Title: Uncharacterized protein YiiQ (yiiQ), Escherichia coli

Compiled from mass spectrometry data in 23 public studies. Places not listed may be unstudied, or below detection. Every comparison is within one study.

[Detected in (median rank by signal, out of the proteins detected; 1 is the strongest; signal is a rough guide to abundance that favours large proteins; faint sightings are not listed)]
cultured cells (Escherichia coli with Escherichia virus T7): #1400 of 2700 (1 study)
cultured cells: #1200 of 2100 (17 studies, middle half 960 to 1400)
biofilm: #1300 of 2400 (1 study)

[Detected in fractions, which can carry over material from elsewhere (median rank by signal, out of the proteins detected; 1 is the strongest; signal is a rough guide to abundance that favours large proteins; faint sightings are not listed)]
cultured cells, 50S ribosomal subunits: #130 of 560 (1 study)

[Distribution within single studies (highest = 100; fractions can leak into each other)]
fractions of cultured cells: membrane vesicles, gradient fraction 5 100, membrane vesicles, gradient fraction 4 96, membranes 87, membrane vesicles, gradient fraction 7 82, down to membrane vesicles 57

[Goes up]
Escherichia coli K-12 MG1655 cells grown in Gutnick minimal medium and nitrogen-starved for 24 h | sdsR deletion vs wild type | 1.5× (n=3)
Escherichia coli K-12 MG1655 cultures | 5x rnpA49 amplification vs rnpA49 parent, both at 30 C | 1.6× (n=2)

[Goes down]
Escherichia coli K-12 cells | editing-deficient IleRS vs wild-type IleRS, both with clpB deletion and norvaline added | 1.7× (n=4)
Escherichia coli K-12 cells | norvaline added vs no addition, editing-deficient IleRS with clpB deletion | 1.6× (n=4)
Escherichia coli K-12 cells | norvaline added vs no addition, editing-deficient IleRS | 1.7× (n=4)
Escherichia coli K-12 MG1655 cells grown in Gutnick minimal medium and nitrogen-starved for 24 h | hfq deletion vs wild type | 1.5× (n=3)
Escherichia coli ATCC 25922 grown to early stationary phase in Mueller-Hinton broth | nitroxoline-resistant mutant M7 vs wild type | 1.6× (n=4)
Escherichia coli BLR(DE3) cells grown in Luria Bertani broth | stationary phase (22 h) vs exponential phase (3 h) | 27× (n=5)

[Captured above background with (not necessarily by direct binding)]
pull-downs from Escherichia coli MG1655 lysate with immobilized DXPS-ABP 1 adducts | DXPS-ABP 1 adduct pull-down vs biotin control | 3.2× (n=3, technical repeats)

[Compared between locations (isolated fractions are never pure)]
Escherichia coli K-12 MG1655 cells grown in LB to early stationary phase | Tris/Triton X-100-soluble fraction vs Tris-soluble fraction | quantified only in Triton-soluble (n=3)